Proteasome subunit alpha type (VIT_08s0040g00410), Vitis vinifera

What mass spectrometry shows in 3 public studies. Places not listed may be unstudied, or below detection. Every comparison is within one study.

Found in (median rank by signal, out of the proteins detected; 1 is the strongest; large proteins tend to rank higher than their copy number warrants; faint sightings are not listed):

berry skin (Vitis vinifera with Vitis labrusca): no. 180 of 820 (1 study)
berry skin (Vitis vinifera with Vitis berlandieri with Vitis riparia): no. 210 of 1000 (1 study)
berry skin: no. 220 of 1000 (1 study)
leaf petiole (Vitis vinifera with Grapevine red blotch virus): no. 460 of 4000 (1 study)
berry mesocarp: no. 280 of 1400 (1 study)
young leaf (Vitis vinifera with Grapevine red blotch virus): no. 400 of 2400 (1 study)
leaf petiole: no. 510 of 3900 (1 study)
young leaf: no. 440 of 2400 (1 study)
leaf (Vitis vinifera with Grapevine red blotch virus): no. 520 of 3000 (1 study)
leaf: no. 510 of 2900 (1 study)